== Proteome of cultured mouse tenocytes after one day of DMSO vehicle [1-387 of 6203] ==

Tenocytes are the fibroblast-like cells that build and maintain tendon matrix. Cultured mouse tenocytes were given DMSO alone for one day as the vehicle control for losartan, an angiotensin II type 1 receptor blocker used to test whether the renin-angiotensin system regulates tendon matrix production.

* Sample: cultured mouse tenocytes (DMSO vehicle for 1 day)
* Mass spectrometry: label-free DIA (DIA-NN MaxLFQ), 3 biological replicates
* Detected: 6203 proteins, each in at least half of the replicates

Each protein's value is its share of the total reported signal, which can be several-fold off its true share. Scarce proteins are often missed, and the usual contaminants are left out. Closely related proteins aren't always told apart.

1. Actb (Actin, cytoplasmic 1) | 1.7%
2. H2ac4/H2ac6/H2ac7/… (Histone H2A type 1-B) | 1.4%
3. H2bc7/H2bc3/H2bc12/… (Histone H2B type 1-F/J/L) | 1.4%
4. Vim (Vimentin) | 1.3%
5. Eef1a1 (Elongation factor 1-alpha 1) | 1%
6. Ldha (L-lactate dehydrogenase A chain) | 0.82%
7. H3-5/H3-3a (Histone H3.3C) | 0.79%
8. Pkm (Pyruvate kinase PKM) | 0.72%
9. Hspa8 (Heat shock cognate 71 kDa protein) | 0.68%
10. Hsp90ab1 (Heat shock protein HSP 90-beta) | 0.62%
11. Eno1 (Alpha-enolase) | 0.59%
12. Gapdh (Glyceraldehyde-3-phosphate dehydrogenase) | 0.58%
13. H4c1 (Histone H4) | 0.54%
14. Lmna (Prelamin-A/C) | 0.53%
15. Tuba1a (Tubulin alpha-1A chain) | 0.52%
16. Rps27a (Ubiquitin-ribosomal protein eS31 fusion protein) | 0.51%
17. Cfl1 (Cofilin-1) | 0.47%
18. Hspa5 (Endoplasmic reticulum chaperone BiP) | 0.47%
19. Ywhae (14-3-3 protein epsilon) | 0.46%
20. Hsp90b1 (Endoplasmin) | 0.46%
21. Tubb5 (Tubulin beta-5 chain) | 0.45%
22. Flna (Filamin-A) | 0.44%
23. Tpm1 (Tropomyosin alpha-1 chain) | 0.43%
24. Anxa2 (Annexin A2) | 0.43%
25. Rps8 (Small ribosomal subunit protein eS8) | 0.42%
26. Ran (GTP-binding nuclear protein Ran) | 0.42%
27. Eef2 (Elongation factor 2) | 0.41%
28. Calr (Calreticulin) | 0.4%
29. Anxa1 (Annexin A1) | 0.4%
30. Pdia3 (Protein disulfide-isomerase A3) | 0.4%
31. Tpm4 (Tropomyosin alpha-4 chain) | 0.39%
32. Pgk1 (Phosphoglycerate kinase 1) | 0.38%
33. H1-2 (Histone H1.2) | 0.37%
34. Msn (Moesin) | 0.35%
35. Slc25a5 (ADP/ATP translocase 2) | 0.35%
36. Anxa5 (Annexin A5) | 0.35%
37. Rpl23a (Large ribosomal subunit protein uL23) | 0.33%
38. P4hb (Protein disulfide-isomerase) | 0.33%
39. Myh9 (Myosin-9) | 0.31%
40. Ywhaz (14-3-3 protein zeta/delta) | 0.3%
41. Rps3 (Small ribosomal subunit protein uS3) | 0.28%
42. Tuba4a (Tubulin alpha-4A chain) | 0.27%
43. S100a4 (Protein S100-A4) | 0.27%
44. Rps16 (Small ribosomal subunit protein uS9) | 0.27%
45. Actn4 (Alpha-actinin-4) | 0.27%
46. Aldoa (Fructose-bisphosphate aldolase A) | 0.26%
47. Rps11 (Small ribosomal subunit protein uS17) | 0.26%
48. Rpl6 (Large ribosomal subunit protein eL6) | 0.26%
49. Ncl (Nucleolin) | 0.26%
50. Rps19 (Small ribosomal subunit protein eS19) | 0.26%
51. Rpl27a (Large ribosomal subunit protein uL15) | 0.25%
52. Gsn (Gelsolin) | 0.24%
53. Hnrnpu (Heterogeneous nuclear ribonucleoprotein U) | 0.24%
54. Trap1 (Heat shock protein 75 kDa, mitochondrial) | 0.23%
55. Crabp1 (Cellular retinoic acid-binding protein 1) | 0.23%
56. Rps25 (Small ribosomal subunit protein eS25) | 0.23%
57. Serpinh1 (Serpin H1) | 0.23%
58. Prdx1 (Peroxiredoxin-1) | 0.23%
59. Rpl12 (Large ribosomal subunit protein uL11) | 0.23%
60. Vcp (Transitional endoplasmic reticulum ATPase) | 0.23%
61. Atp5f1a (ATP synthase F(1) complex subunit alpha, mitochondrial) | 0.23%
62. Nme2 (Nucleoside diphosphate kinase B) | 0.22%
63. Gsto1 (Glutathione S-transferase omega-1) | 0.22%
64. Rps3a (Small ribosomal subunit protein eS1) | 0.22%
65. Eef1g (Elongation factor 1-gamma) | 0.22%
66. Nup85 (Nuclear pore complex protein Nup85) | 0.22%
67. Atp5f1b (ATP synthase F(1) complex catalytic subunit beta, mitochondrial) | 0.22%
68. Rpl27 (Large ribosomal subunit protein eL27) | 0.21%
69. Rps9 (Small ribosomal subunit protein uS4) | 0.21%
70. Rps6 (Small ribosomal subunit protein eS6) | 0.21%
71. Npm1 (Nucleophosmin) | 0.21%
72. Hspd1 (60 kDa heat shock protein, mitochondrial) | 0.21%
73. Rack1 (Small ribosomal subunit protein RACK1) | 0.2%
74. Flnb (Filamin-B) | 0.2%
75. Eif4a1 (Eukaryotic initiation factor 4A-I) | 0.2%
76. Rps7 (Small ribosomal subunit protein eS7) | 0.19%
77. Hspa9 (Stress-70 protein, mitochondrial) | 0.19%
78. Ppia (Peptidyl-prolyl cis-trans isomerase A) | 0.19%
79. Acta1 (Actin, alpha skeletal muscle) | 0.18%
80. Vcl (Vinculin) | 0.18%
81. Actn1 (Alpha-actinin-1) | 0.18%
82. Mdh2 (Malate dehydrogenase, mitochondrial) | 0.18%
83. S100a6 (Protein S100-A6) | 0.18%
84. Esd (S-formylglutathione hydrolase) | 0.18%
85. Dstn (Destrin) | 0.18%
86. Ppib (Peptidyl-prolyl cis-trans isomerase B) | 0.18%
87. Rpl26 (Large ribosomal subunit protein uL24) | 0.18%
88. Plec (Plectin) | 0.18%
89. Rpl23 (Large ribosomal subunit protein uL14) | 0.17%
90. H1-5 (Histone H1.5) | 0.17%
91. Anxa6 (Annexin A6) | 0.17%
92. H1-4 (Histone H1.4) | 0.17%
93. Rps23 (Small ribosomal subunit protein uS12) | 0.17%
94. Slc25a4 (ADP/ATP translocase 1) | 0.17%
95. Rps14 (Small ribosomal subunit protein uS11) | 0.17%
96. Serpinb6 (Serpin B6) | 0.17%
97. Rpl7 (Large ribosomal subunit protein uL30) | 0.17%
98. Srsf3 (Serine/arginine-rich splicing factor 3) | 0.17%
99. Rps20 (Small ribosomal subunit protein uS10) | 0.17%
100. Slc25a3 (Solute carrier family 25 member 3) | 0.17%
101. Col1a1 (Collagen alpha-1(I) chain) | 0.16%
102. Rplp0 (Large ribosomal subunit protein uL10) | 0.16%
103. Hnrnpa1 (Heterogeneous nuclear ribonucleoprotein A1) | 0.16%
104. Hnrnpk (Heterogeneous nuclear ribonucleoprotein K) | 0.16%
105. Rpl31 (Large ribosomal subunit protein eL31) | 0.16%
106. Arhgdia (Rho GDP-dissociation inhibitor 1) | 0.16%
107. Rpl7a (Large ribosomal subunit protein eL8) | 0.16%
108. Rpl14 (Large ribosomal subunit protein eL14) | 0.16%
109. Rpl35 (Large ribosomal subunit protein uL29) | 0.16%
110. Rps18 (Small ribosomal subunit protein uS13) | 0.16%
111. Rpl15 (Large ribosomal subunit protein eL15) | 0.15%
112. Rps4x (Small ribosomal subunit protein eS4) | 0.15%
113. Hnrnpa2b1 (Heterogeneous nuclear ribonucleoproteins A2/B1) | 0.15%
114. Cct8 (T-complex protein 1 subunit theta) | 0.15%
115. Rpl3 (Large ribosomal subunit protein uL3) | 0.15%
116. Cap1 (Adenylyl cyclase-associated protein 1) | 0.15%
117. Rab11b (Ras-related protein Rab-11B) | 0.15%
118. Wdr1 (WD repeat-containing protein 1) | 0.15%
119. Lgals1 (Galectin-1) | 0.14%
120. Lrrc59 (Leucine-rich repeat-containing protein 59) | 0.14%
121. Rpl11 (Large ribosomal subunit protein uL5) | 0.14%
122. Ckap4 (Cytoskeleton-associated protein 4) | 0.14%
123. Tpi1 (Triosephosphate isomerase) | 0.14%
124. Ctsd (Cathepsin D) | 0.14%
125. Lamp2 (Lysosome-associated membrane glycoprotein 2) | 0.14%
126. Rps2 (Small ribosomal subunit protein uS5) | 0.14%
127. Rpl38 (Large ribosomal subunit protein eL38) | 0.14%
128. Pfn1 (Profilin-1) | 0.14%
129. Gdi2 (Rab GDP dissociation inhibitor beta) | 0.13%
130. Rpl9 (Large ribosomal subunit protein uL6) | 0.13%
131. Cavin1 (Caveolae-associated protein 1) | 0.13%
132. Rab7a (Ras-related protein Rab-7a) | 0.13%
133. Rpl18a (Large ribosomal subunit protein eL20) | 0.13%
134. C3 (Complement C3) | 0.13%
135. Ddx5 (Probable ATP-dependent RNA helicase DDX5) | 0.13%
136. Rps27l (Small ribosomal subunit protein eS27-like) | 0.13%
137. Ugdh (UDP-glucose 6-dehydrogenase) | 0.13%
138. Hsp90aa1 (Heat shock protein HSP 90-alpha) | 0.13%
139. Tkt (Transketolase) | 0.13%
140. Mdh1 (Malate dehydrogenase, cytoplasmic) | 0.13%
141. Pdia4 (Protein disulfide-isomerase A4) | 0.12%
142. Rpl24 (Large ribosomal subunit protein eL24) | 0.12%
143. Ywhag (14-3-3 protein gamma) | 0.12%
144. Cltc (Clathrin heavy chain 1) | 0.12%
145. Pdia6 (Protein disulfide-isomerase A6) | 0.12%
146. Pls3 (Plastin-3) | 0.12%
147. Vdac1 (Non-selective voltage-gated ion channel VDAC1) | 0.12%
148. Rpl36a (Large ribosomal subunit protein eL42) | 0.12%
149. Rpl22 (Large ribosomal subunit protein eL22) | 0.12%
150. Rps5 (Small ribosomal subunit protein uS7) | 0.12%
151. Rpn1 (Dolichyl-diphosphooligosaccharide--protein glycosyltransferase subunit 1) | 0.12%
152. Fkbp10 (Peptidyl-prolyl cis-trans isomerase FKBP10) | 0.12%
153. Rpl28 (Large ribosomal subunit protein eL28) | 0.12%
154. Pgam1 (Phosphoglycerate mutase 1) | 0.12%
155. Rpl18 (Large ribosomal subunit protein eL18) | 0.12%
156. Arpc4 (Actin-related protein 2/3 complex subunit 4) | 0.12%
157. Rpl19 (Large ribosomal subunit protein eL19) | 0.12%
158. Cttn (Src substrate cortactin) | 0.12%
159. Gnai2 (Guanine nucleotide-binding protein G(i) subunit alpha-2) | 0.12%
160. Rpl4 (Large ribosomal subunit protein uL4) | 0.11%
161. Flnc (Filamin-C) | 0.11%
162. Rpl29 (Large ribosomal subunit protein eL29) | 0.11%
163. Canx (Calnexin) | 0.11%
164. Uba1 (Ubiquitin-like modifier-activating enzyme 1) | 0.11%
165. Rpl13 (Large ribosomal subunit protein eL13) | 0.11%
166. Thy1 (Thy-1 membrane glycoprotein) | 0.11%
167. Rps10 (Small ribosomal subunit protein eS10) | 0.11%
168. Itgb1 (Integrin beta-1) | 0.11%
169. Calu (Calumenin) | 0.11%
170. Hmcn1 (Hemicentin-1) | 0.11%, found in 2 of 3
171. Tcp1 (T-complex protein 1 subunit alpha) | 0.11%
172. Arpc1b (Actin-related protein 2/3 complex subunit 1B) | 0.11%
173. Rpl10a (Large ribosomal subunit protein uL1) | 0.11%
174. Rps15a (Small ribosomal subunit protein uS8) | 0.11%
175. Tagln (Transgelin) | 0.11%
176. Cav1 (Caveolin-1) | 0.11%
177. Anxa3 (Annexin A3) | 0.11%
178. Rpl30 (Large ribosomal subunit protein eL30) | 0.11%
179. Eef1d (Elongation factor 1-delta) | 0.1%
180. Csrp1 (Cysteine and glycine-rich protein 1) | 0.1%
181. Cct4 (T-complex protein 1 subunit delta) | 0.1%
182. Cyb5r3 (NADH-cytochrome b5 reductase 3) | 0.1%
183. Rap1b (Ras-related protein Rap-1b) | 0.1%
184. Pgd (6-phosphogluconate dehydrogenase, decarboxylating) | 0.1%
185. Cct6a (T-complex protein 1 subunit zeta) | 0.098%
186. Fscn1 (Fascin) | 0.098%
187. Rpl10 (Large ribosomal subunit protein uL16) | 0.097%
188. Hmgb1 (High mobility group protein B1) | 0.097%
189. Ywhab (14-3-3 protein beta/alpha) | 0.096%
190. Tpm3 (Tropomyosin alpha-3 chain) | 0.096%
191. Rpl13a (Large ribosomal subunit protein uL13) | 0.095%
192. Hnrnpa3 (Heterogeneous nuclear ribonucleoprotein A3) | 0.094%
193. Pabpc1 (Polyadenylate-binding protein 1) | 0.094%
194. Capn2 (Calpain-2 catalytic subunit) | 0.094%
195. Snd1 (Staphylococcal nuclease domain-containing protein 1) | 0.093%
196. P4ha1 (Prolyl 4-hydroxylase subunit alpha-1) | 0.093%
197. Rhoa (Transforming protein RhoA) | 0.092%
198. Vdac2 (Non-selective voltage-gated ion channel VDAC2) | 0.092%
199. Psma7 (Proteasome subunit alpha type-7) | 0.092%
200. Rab1a (Ras-related protein Rab-1A) | 0.091%
201. Psma1 (Proteasome subunit alpha type-1) | 0.09%
202. Rpl17 (Large ribosomal subunit protein uL22) | 0.089%
203. Rpl37a (Large ribosomal subunit protein eL43) | 0.089%
204. Rpl8 (Large ribosomal subunit protein uL2) | 0.089%
205. Gnb2 (Guanine nucleotide-binding protein G(I)/G(S)/G(T) subunit beta-2) | 0.089%
206. Stip1 (Stress-induced-phosphoprotein 1) | 0.088%
207. Eif1ax (Eukaryotic translation initiation factor 1A, X-chromosomal) | 0.088%
208. Col1a2 (Collagen alpha-2(I) chain) | 0.088%
209. Hmga1 (High mobility group protein HMG-I/HMG-Y) | 0.087%
210. Rpl34 (Large ribosomal subunit protein eL34) | 0.087%
211. Syne3 (Nesprin-3) | 0.087%
212. Map4 (Microtubule-associated protein 4) | 0.087%
213. Rab2a (Ras-related protein Rab-2A) | 0.086%
214. Rab14 (Ras-related protein Rab-14) | 0.085%
215. Vat1 (Synaptic vesicle membrane protein VAT-1 homolog) | 0.085%
216. Rac1 (Ras-related C3 botulinum toxin substrate 1) | 0.084%
217. Ywhah (14-3-3 protein eta) | 0.084%
218. Cd44 (CD44 antigen) | 0.083%
219. Tpm2 (Tropomyosin beta chain) | 0.083%
220. Fus (RNA-binding protein FUS) | 0.083%
221. Hnrnpab (Heterogeneous nuclear ribonucleoprotein A/B) | 0.083%
222. Dpysl3 (Dihydropyrimidinase-related protein 3) | 0.083%
223. Ptges3 (Prostaglandin E synthase 3) | 0.082%
224. Cct5 (T-complex protein 1 subunit epsilon) | 0.082%
225. Fhl1 (Four and a half LIM domains protein 1) | 0.081%
226. Srsf1 (Serine/arginine-rich splicing factor 1) | 0.081%
227. Syncrip (Heterogeneous nuclear ribonucleoprotein Q) | 0.081%
228. Tubb4a (Tubulin beta-4A chain) | 0.081%
229. Rpl21 (Large ribosomal subunit protein eL21) | 0.081%
230. Actr3 (Actin-related protein 3) | 0.081%
231. Rps13 (Small ribosomal subunit protein uS15) | 0.081%
232. Nqo1 (NAD(P)H dehydrogenase [quinone] 1) | 0.081%
233. Gpi (Glucose-6-phosphate isomerase) | 0.081%
234. Glud1 (Glutamate dehydrogenase 1, mitochondrial) | 0.081%
235. Rps27 (Small ribosomal subunit protein eS27) | 0.08%
236. Capg (Macrophage-capping protein) | 0.08%
237. Nars1 (Asparagine--tRNA ligase, cytoplasmic) | 0.079%
238. Atp5f1c (ATP synthase F(1) complex subunit gamma, mitochondrial) | 0.079%
239. Lamp1 (Lysosome-associated membrane glycoprotein 1) | 0.079%
240. Arf5 (ADP-ribosylation factor 5) | 0.079%
241. Nedd4 (E3 ubiquitin-protein ligase NEDD4) | 0.078%
242. Pa2g4 (Proliferation-associated protein 2G4) | 0.078%
243. Fn1 (Fibronectin) | 0.078%
244. Tln1 (Talin-1) | 0.077%
245. Ybx1 (Y-box-binding protein 1) | 0.077%
246. Atic (Bifunctional purine biosynthesis protein ATIC) | 0.077%
247. C4b (Complement C4-B) | 0.076%
248. Pdlim5 (PDZ and LIM domain protein 5) | 0.076%
249. Rrbp1 (Ribosome-binding protein 1) | 0.076%
250. Dpysl2 (Dihydropyrimidinase-related protein 2) | 0.076%
251. Atp1a1 (Sodium/potassium-transporting ATPase subunit alpha-1) | 0.076%
252. Ddost (Dolichyl-diphosphooligosaccharide--protein glycosyltransferase 48 kDa subunit) | 0.075%
253. Sec61a1 (Protein transport protein Sec61 subunit alpha isoform 1) | 0.075%
254. Aco2 (Aconitate hydratase, mitochondrial) | 0.074%
255. Rpl5 (Large ribosomal subunit protein uL18) | 0.074%
256. Septin7 (Septin-7) | 0.074%
257. Phgdh (D-3-phosphoglycerate dehydrogenase) | 0.074%
258. Cct7 (T-complex protein 1 subunit eta) | 0.074%
259. Fbln2 (Fibulin-2) | 0.074%
260. Capzb (F-actin-capping protein subunit beta) | 0.074%
261. Eif3l (Eukaryotic translation initiation factor 3 subunit L) | 0.073%
262. Septin11 (Septin-11) | 0.073%
263. Gars1 (Glycine--tRNA ligase) | 0.073%
264. Hnrnpc (Heterogeneous nuclear ribonucleoproteins C1/C2) | 0.072%
265. Taldo1 (Transaldolase) | 0.071%
266. Prdx2 (Peroxiredoxin-2) | 0.071%
267. Plp2 (Proteolipid protein 2) | 0.07%
268. Adh5 (Alcohol dehydrogenase class-3) | 0.07%
269. Ahcy (Adenosylhomocysteinase) | 0.07%
270. Fasn (Fatty acid synthase) | 0.07%
271. Clic1 (Chloride intracellular channel protein 1) | 0.07%
272. Myh10 (Myosin-10) | 0.07%
273. Cars1 (Cysteine--tRNA ligase, cytoplasmic) | 0.069%
274. Hspa4 (Heat shock 70 kDa protein 4) | 0.069%
275. Palld (Palladin) | 0.069%
276. Shmt2 (Serine hydroxymethyltransferase, mitochondrial) | 0.068%
277. Thbs1 (Thrombospondin-1) | 0.068%
278. Nap1l1 (Nucleosome assembly protein 1-like 1) | 0.067%
279. Atp5pb (ATP synthase peripheral stalk subunit b, mitochondrial) | 0.067%
280. Kpnb1 (Importin subunit beta-1) | 0.067%
281. Ptbp1 (Polypyrimidine tract-binding protein 1) | 0.067%
282. Anp32a (Acidic leucine-rich nuclear phosphoprotein 32 family member A) | 0.067%
283. Basp1 (Brain acid soluble protein 1) | 0.066%
284. Cct3 (T-complex protein 1 subunit gamma) | 0.066%
285. Cnn3 (Calponin-3) | 0.066%
286. Phb2 (Prohibitin-2) | 0.066%
287. Anp32b (Acidic leucine-rich nuclear phosphoprotein 32 family member B) | 0.066%
288. Rpl35a (Large ribosomal subunit protein eL33) | 0.066%
289. Pcna (Proliferating cell nuclear antigen) | 0.066%
290. Mapk15 (Mitogen-activated protein kinase 15) | 0.065%
291. Psma6 (Proteasome subunit alpha type-6) | 0.065%
292. Cct2 (T-complex protein 1 subunit beta) | 0.064%
293. Myl12b (Myosin regulatory light chain 12B) | 0.064%
294. Psmc1 (26S proteasome regulatory subunit 4) | 0.064%
295. Iqgap1 (Ras GTPase-activating-like protein IQGAP1) | 0.064%
296. Hdlbp (Vigilin) | 0.064%
297. Prkcsh (Glucosidase 2 subunit beta) | 0.063%
298. Hnrnpm (Heterogeneous nuclear ribonucleoprotein M) | 0.063%
299. Got2 (Aspartate aminotransferase, mitochondrial) | 0.063%
300. Dync1h1 (Cytoplasmic dynein 1 heavy chain 1) | 0.063%
301. Cs (Citrate synthase, mitochondrial) | 0.063%
302. Rab5c (Ras-related protein Rab-5C) | 0.063%
303. Psma4 (Proteasome subunit alpha type-4) | 0.062%
304. Sfpq (Splicing factor, proline- and glutamine-rich) | 0.062%
305. Ass1 (Argininosuccinate synthase) | 0.062%
306. Psma3 (Proteasome subunit alpha type-3) | 0.062%
307. Naca (Nascent polypeptide-associated complex subunit alpha, muscle-specific form) | 0.062%
308. H2az1/H2az2 (Histone H2A.Z) | 0.062%
309. Arpc2 (Actin-related protein 2/3 complex subunit 2) | 0.062%
310. Ezr (Ezrin) | 0.061%
311. Ybx3 (Y-box-binding protein 3) | 0.061%
312. Serbp1 (SERPINE1 mRNA-binding protein 1) | 0.061%
313. Gls (Glutaminase kidney isoform, mitochondrial) | 0.061%
314. Cd9 (CD9 antigen) | 0.061%
315. Usp5 (Ubiquitin carboxyl-terminal hydrolase 5) | 0.06%
316. Set (Protein SET) | 0.06%
317. Atp2a2 (Sarcoplasmic/endoplasmic reticulum calcium ATPase 2) | 0.06%
318. Ctsb (Cathepsin B) | 0.06%
319. Hnrnpd (Heterogeneous nuclear ribonucleoprotein D0) | 0.06%
320. Cavin2 (Caveolae-associated protein 2) | 0.059%
321. Rpn2 (Dolichyl-diphosphooligosaccharide--protein glycosyltransferase subunit 2) | 0.059%
322. Rtn4 (Reticulon-4) | 0.059%
323. Tes (Testin) | 0.059%
324. Rps26 (Small ribosomal subunit protein eS26) | 0.059%
325. Ranbp1 (Ran-specific GTPase-activating protein) | 0.059%
326. Rps17 (Small ribosomal subunit protein eS17) | 0.058%
327. Actr2 (Actin-related protein 2) | 0.057%
328. Dhx9 (ATP-dependent RNA helicase A) | 0.057%
329. Eif2s2 (Eukaryotic translation initiation factor 2 subunit 2) | 0.057%
330. Vars1 (Valine--tRNA ligase) | 0.057%
331. Ctsz (Cathepsin Z) | 0.057%
332. Srm (Spermidine synthase) | 0.057%
333. Arf2 (ADP-ribosylation factor 2) | 0.057%
334. Rpsa (Small ribosomal subunit protein uS2) | 0.056%
335. Myof (Myoferlin) | 0.056%
336. Rnh1 (Ribonuclease inhibitor) | 0.056%
337. Sptan1 (Spectrin alpha chain, non-erythrocytic 1) | 0.056%
338. Ap2m1 (AP-2 complex subunit mu) | 0.056%
339. Fabp5 (Fatty acid-binding protein 5) | 0.055%
340. Ddx3x (ATP-dependent RNA helicase DDX3X) | 0.055%
341. Copa (Coatomer subunit alpha) | 0.055%
342. Anxa8 (Annexin A8) | 0.054%
343. Rai14 (Ankycorbin) | 0.054%
344. Fkbp9 (Peptidyl-prolyl cis-trans isomerase FKBP9) | 0.054%
345. Txndc5 (Thioredoxin domain-containing protein 5) | 0.054%
346. Hnrnpl (Heterogeneous nuclear ribonucleoprotein L) | 0.054%
347. Dnah8 (Dynein axonemal heavy chain 8) | 0.054%
348. Psmd13 (26S proteasome non-ATPase regulatory subunit 13) | 0.053%
349. Hyou1 (Hypoxia up-regulated protein 1) | 0.053%
350. Septin9 (Septin-9) | 0.053%
351. G3bp1 (Ras GTPase-activating protein-binding protein 1) | 0.053%
352. Rars1 (Arginine--tRNA ligase, cytoplasmic) | 0.053%
353. Arcn1 (Coatomer subunit delta) | 0.053%
354. Eif5a (Eukaryotic translation initiation factor 5A-1) | 0.052%
355. Rps12 (Small ribosomal subunit protein eS12) | 0.052%
356. Akr1b1 (Aldo-keto reductase family 1 member B1) | 0.052%
357. Cdc42 (Cell division control protein 42 homolog) | 0.052%
358. Hnrnpf (Heterogeneous nuclear ribonucleoprotein F) | 0.052%
359. Pla2g4a (Cytosolic phospholipase A2) | 0.052%
360. Tcof1 (Treacle protein) | 0.051%
361. Sec23a (Protein transport protein Sec23A) | 0.051%
362. Eef1b (Elongation factor 1-beta) | 0.051%
363. Myl9 (Myosin regulatory light polypeptide 9) | 0.051%
364. Elavl1 (ELAV-like protein 1) | 0.051%
365. Fkbp4 (Peptidyl-prolyl cis-trans isomerase FKBP4) | 0.051%
366. Prmt1 (Protein arginine N-methyltransferase 1) | 0.051%
367. Hspa1b/Hspa1a (Heat shock 70 kDa protein 1B) | 0.051%
368. Mlec (Malectin) | 0.05%
369. Srsf2 (Serine/arginine-rich splicing factor 2) | 0.05%
370. Ywhaq (14-3-3 protein theta) | 0.05%
371. Clic4 (Chloride intracellular channel protein 4) | 0.05%
372. Rps15 (Small ribosomal subunit protein uS19) | 0.05%
373. Hdgf (Hepatoma-derived growth factor) | 0.05%
374. Ckb (Creatine kinase B-type) | 0.05%
375. Etfb (Electron transfer flavoprotein subunit beta) | 0.05%
376. Bcap31 (B-cell receptor-associated protein 31) | 0.049%
377. Eif2s3x (Eukaryotic translation initiation factor 2 subunit 3, X-linked) | 0.049%
378. Mapre1 (Microtubule-associated protein RP/EB family member 1) | 0.049%
379. Snrpd2 (Small nuclear ribonucleoprotein Sm D2) | 0.049%
380. Eif4g1 (Eukaryotic translation initiation factor 4 gamma 1) | 0.049%
381. Tardbp (TAR DNA-binding protein 43) | 0.049%
382. Bzw1 (eIF5-mimic protein 2) | 0.049%
383. Pcbp2 (Poly(rC)-binding protein 2) | 0.049%
384. Tmed10 (Transmembrane emp24 domain-containing protein 10) | 0.049%
385. Vdac3 (Non-selective voltage-gated ion channel VDAC3) | 0.048%
386. Ddx1 (ATP-dependent RNA helicase DDX1) | 0.048%
387. Lasp1 (LIM and SH3 domain protein 1) | 0.048%

The top is typical of cultured fibroblast-like cells: cytoplasmic actin, vimentin, histones, glycolytic enzymes, chaperones and ER folding proteins such as BiP, endoplasmin, calreticulin and protein disulfide-isomerases. S100-A4, a common fibroblast marker, is also among the most abundant proteins.